Red blood cell metabolites in iron-loaded mice after 11 Gy total-body irradiation versus no irradiation

Transfusional iron overload was mimicked in mice by intravenous iron dextran, followed by 11 Gy of total-body caesium-137 irradiation delivered as two fractions three hours apart. Red blood cells taken four days later are compared with cells from iron-loaded mice that were not irradiated. This dose ablates the bone marrow.

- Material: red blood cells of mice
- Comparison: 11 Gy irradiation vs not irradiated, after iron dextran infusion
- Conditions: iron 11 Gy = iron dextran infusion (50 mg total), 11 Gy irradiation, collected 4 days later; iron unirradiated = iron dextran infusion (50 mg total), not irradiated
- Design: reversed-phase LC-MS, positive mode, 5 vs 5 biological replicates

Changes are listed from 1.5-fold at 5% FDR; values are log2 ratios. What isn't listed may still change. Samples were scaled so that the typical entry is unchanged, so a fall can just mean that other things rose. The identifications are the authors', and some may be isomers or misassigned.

Of 98 compounds tested, 8 were higher and 9 lower in “iron 11 Gy” than in “iron unirradiated”.

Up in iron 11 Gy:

| name | log2 ratio | same direction in | q |
| --- | --- | --- | --- |
| Homocysteine | +1.9 | 5/5 | 0.003 |
| Phosphate | +1.0 | 5/5 | 0.004 |
| Creatine | +0.8 | 5/5 | 0.005 |
| gamma-Glutamyl-gamma-aminobutyric acid | +0.8 | 5/5 | 0.01 |
| Cystine | +0.8 | 5/5 | 0.03 |
| Epinephrine | +0.8 | 5/5 | 0.03 |
| CAR 5:1 | +0.7 | 5/5 | 0.01 |
| Dimethylglycine | +0.7 | 5/5 | 0.03 |

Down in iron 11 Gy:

| name | log2 ratio | same direction in | q |
| --- | --- | --- | --- |
| Spermidine | -3.5 | 5/5 | 5e-08 |
| Inosine | -3.3 | 4/4 | 0.004 |
| Hypoxanthine | -2.5 | 5/5 | 0.01 |
| Spermine | -2.1 | 5/5 | 9e-06 |
| CAR 8:0 | -1.7 | 5/5 | 0.001 |
| CAR 10:1 | -1.4 | 5/5 | 0.001 |
| CAR 8:1 | -1.1 | 5/5 | 0.003 |
| Putrescine | -0.8 | 5/5 | 0.03 |
| Acetylcholine | -0.8 | 5/5 | 0.001 |

Spermidine and inosine both fall about tenfold, with hypoxanthine, spermine, putrescine and medium-chain acylcarnitines also lower. On the other side, homocysteine, creatine, cystine, dimethylglycine and epinephrine are higher. The loss of polyamines and of inosine and hypoxanthine may partly reflect the absence of newly formed red cells after marrow ablation.